Anionic metabolites in cecal contents of untreated C57BL/6 mice

Cecal contents were collected from untreated, conventionally raised C57BL/6 mice on standard chow. The cecum hosts a dense bacterial community that ferments dietary fibre and other nutrients left over from the small intestine. This page covers the negatively charged small molecules.

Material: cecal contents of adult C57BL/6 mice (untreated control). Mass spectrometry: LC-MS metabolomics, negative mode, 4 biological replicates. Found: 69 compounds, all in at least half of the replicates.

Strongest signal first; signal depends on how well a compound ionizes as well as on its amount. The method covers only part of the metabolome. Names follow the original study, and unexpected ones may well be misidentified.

- Propionic acid
- Butyric acid
- Valeric acid
- Lactic acid
- Succinic acid
- Glucose 6-phosphate
- 3-(4-Hydroxyphenyl)propionic acid
- NAD+
- Uric acid
- 4-Hydroxyphenylacetic acid
- 3-Phenylpropionic acid
- Glycerol 3-phosphate
- Glycolic acid
- Malic acid
- Isovaleric acid
- AMP
- Fructose 6-phosphate
- 2-Hydroxyglutaric acid
- 3-Hydroxybutyric acid
- UDP-N-acetylglucosamine
- UDP-glucose
- N-Acetylglutamic acid
- Sedoheptulose 7-phosphate
- N-Acetylglucosamine 1-phosphate
- Glutaric acid
- N-Acetylglucosamine 6-phosphate
- UMP
- N-Acetylaspartic acid
- Glucose 1-phosphate
- Acetyl-CoA
- Nicotinic acid
- ADP
- Gentisic acid
- Cysteic acid
- 5-Oxoproline
- 3-Phosphoglyceric acid
- ATP
- UDP
- Dodecanedioic acid
- Isobutyryl-CoA
- Phosphoethanolamine
- IMP
- N-Carbamoylglutamic acid
- O-Phosphoserine
- 3-Ureidopropionic acid
- Ribulose 5-phosphate
- N-Formylmethionine
- CMP
- 3-Hydroxy-3-methylglutaric acid
- Nonanoic acid
- 2-Hydroxy-4-methylpentanoic acid
- Azelaic acid
- Lauric acid
- UTP
- 4-Pyridoxic acid
- dTMP
- Pantothenic acid
- Methyl sulfate
- N-Acetyl-beta-alanine
- Hexanoic acid
- Sebacic acid
- N-Acetylmethionine
- Phosphoenolpyruvic acid
- Isethionic acid
- cis-Aconitic acid
- 4-Acetylbutyric acid
- 2-Isopropylmalic acid
- dTDP
- Quinolinic acid

Propionic and butyric acid, short-chain fatty acids made by bacterial fermentation, dominate. Bacterial breakdown products of aromatic amino acids, such as 3-(4-hydroxyphenyl)propionic, 4-hydroxyphenylacetic and 3-phenylpropionic acid, also rank high.